# OmpA family protein (PP_1502) in Pseudomonas putida

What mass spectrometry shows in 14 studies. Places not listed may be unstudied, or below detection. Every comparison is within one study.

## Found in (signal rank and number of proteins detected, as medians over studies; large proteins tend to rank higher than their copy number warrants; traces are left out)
- cultured cells [no. 770 of 2000 (14 studies, middle half 550 to 1100)]

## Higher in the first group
- engineered Pseudomonas putida KT2440 strain grown in M9 minimal medium; L-malate added to D-alanine vs D-alanine alone: 2-fold (n=3)
- Pseudomonas putida KT2440 strain HGL0640 cultured in M9 glucose medium; isoprenol vs no isoprenol: 2.9-fold (n=3)
- Pseudomonas putida KT2440 wild-type strain cultures; glucose with acetate vs glucose alone: 3.2-fold (n=3)
- Pseudomonas putida KT2440 wild-type cells carrying plasmid pTE518; 0.5 g/L isoprenol vs glucose: 2.1-fold (n=2)
- Pseudomonas putida KT2440 wild-type cells carrying plasmid pTE518; 1 g/L isoprenol vs glucose: 2.4-fold (n=2)
- Pseudomonas putida KT2440 wild-type cells carrying plasmid pTE518; 2 g/L isoprenol vs glucose: 3.7-fold (n=2)
- Pseudomonas putida KT2440 engineered strain 2595; 24 h vs 8 h in deepwell plates: 5.7-fold (n=3); this study has 3 more such comparisons
- Pseudomonas putida KT2440 CRISPRi strains engineered for isoprenol production; CRISPRi PP_0368+PP_0751+PP_4189 vs control strain: 2.4-fold (n=3)
- Pseudomonas putida KT2440 CRISPRi strains engineered for isoprenol production; CRISPRi PP_0751+PP_4191 vs control strain: 2.4-fold (n=3)
- Pseudomonas putida KT2440 CRISPRi strains engineered for isoprenol production; CRISPRi PP_0751+PP_4192 vs control strain: 2.3-fold (n=3)
- Pseudomonas putida KT2440 cells in early exponential growth; 0.2 mM NaF vs no NaF in crcB deletion: 1.9-fold (n=3)
- rhamnolipid-producing Pseudomonas putida JAG1 (KT2440 derivative) cells grown in M9 mineral medium; acetate vs glucose as sole carbon source: 1.6-fold (n=5)

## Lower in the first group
- engineered Pseudomonas putida KT2440 strain 2162 cells; gacA deletion vs parent strain: 3.5-fold (n=4)
- engineered Pseudomonas putida KT2440 strain grown in M9 minimal medium; p-coumarate added to D-alanine and L-malate vs D-alanine and L-malate alone: 1.9-fold (n=3)
- Pseudomonas putida KT2440 isoprenol-producing CRISPRi strains; CRISPRi of PP_0812, PP_4189 vs control strain: 2-fold (n=3)
- Pseudomonas putida KT2440 isoprenol-producing CRISPRi strains; CRISPRi of PP_0813, PP_0814, PP_1769 vs control strain: 2.7-fold (n=3)
- Pseudomonas putida KT2440 isoprenol-producing CRISPRi strains; CRISPRi of PP_0813, PP_0814 vs control strain: 2.8-fold (n=3)
- Pseudomonas putida KT2440 isoprenol-producing CRISPRi strains; CRISPRi of PP_0813, PP_0815, PP_1317 vs control strain: 1.8-fold (n=3)
- Pseudomonas putida KT2440 CRISPRi strains engineered for isoprenol production; CRISPRi PP_0368+PP_0528+PP_0812 vs control strain: 2.8-fold (n=3)
- Pseudomonas putida KT2440 CRISPRi strains engineered for isoprenol production; CRISPRi PP_0368+PP_0751+PP_0813 vs control strain: 2.2-fold (n=3)
- Pseudomonas putida KT2440 CRISPRi strains engineered for isoprenol production; CRISPRi PP_0368+PP_0812+PP_0813+PP_0815 vs control strain: 1.6-fold (n=3)
- Pseudomonas putida KT2440 CRISPRi strains engineered for isoprenol production; CRISPRi PP_0368+PP_0812+PP_0814 vs control strain: 1.6-fold (n=3); this study has 8 more such comparisons
- genome-reduced Pseudomonas putida KT2440 SEM1.4 cells grown on acetate minimal medium; acetate-evolved clone vs parental strain, both grown in 100 mM acetate: quantified only in Parental (n=4)
- genome-reduced Pseudomonas putida KT2440 SEM1.4 cells grown on acetate minimal medium; gacA E197K and fabB L77P double mutant vs parental strain, both grown in 100 mM acetate: 3.2-fold (n=4)